## SAOUHSC_02929 (Putative long chain fatty acid-CoA ligase VraA) in Staphylococcus aureus

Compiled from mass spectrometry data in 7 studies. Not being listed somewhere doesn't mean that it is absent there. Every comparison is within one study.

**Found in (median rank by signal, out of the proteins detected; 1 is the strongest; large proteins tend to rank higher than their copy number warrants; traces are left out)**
cultured cells — rank 370 of 1500 (6 studies, 250 to 820)

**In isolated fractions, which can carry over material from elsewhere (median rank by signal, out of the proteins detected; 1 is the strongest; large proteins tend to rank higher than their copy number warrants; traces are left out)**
cultured cells, cell surface — rank 220 of 750 (1 study)

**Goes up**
A549 cell infection environment vs TSB medium [ciprofloxacin-resistant Staphylococcus aureus (strain NCTC 8325 background)]: 1.6x (n=3)

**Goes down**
monensin-resistant mutant 2 vs susceptible parent strain [Staphylococcus aureus USA300 JE2 strains grown in Mueller-Hinton broth]: 1.4x (n=2)